== Pseudomonas syringae Gas vesicle protein, putative (PSPTO_3925) ==

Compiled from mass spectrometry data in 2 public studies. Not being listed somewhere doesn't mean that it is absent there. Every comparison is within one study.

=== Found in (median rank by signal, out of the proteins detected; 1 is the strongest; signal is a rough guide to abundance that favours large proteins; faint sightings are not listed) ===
* leaf (Arabidopsis thaliana with Pseudomonas syringae): rank 2700 of 5400 (1 study)

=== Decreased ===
* evolved strains after long-term serial passaging vs ancestral strain [Pseudomonas syringae pv. tomato DC3000 cells grown in KB medium]: 3x (n=3)
* fleQ deletion vs wild type [Pseudomonas syringae pv. tomato DC3000 cells grown in KB medium]: 2x (n=4)